**CoA transferase (PA3733), Pseudomonas aeruginosa**

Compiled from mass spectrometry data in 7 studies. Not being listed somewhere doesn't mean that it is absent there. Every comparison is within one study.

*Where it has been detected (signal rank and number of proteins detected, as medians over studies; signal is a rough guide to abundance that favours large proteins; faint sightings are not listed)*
- cultured cells (Pseudomonas aeruginosa with Pseudomonas phage WCHPA-P1) [#1400 of 3400 (1 study)]
- cultured cells [#1500 of 3800 (4 studies, 1500 to 1900)]
- cultured cells (Pseudomonas aeruginosa with Pseudomonas phage phiKZ) [#1700 of 3000 (2 studies, 1600 to 1800)]

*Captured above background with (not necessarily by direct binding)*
- probe-labelled, biotin-enriched proteins from Pseudomonas aeruginosa PAO1 cells; heme probe IW28 vs DMSO: 2.1× (n=4)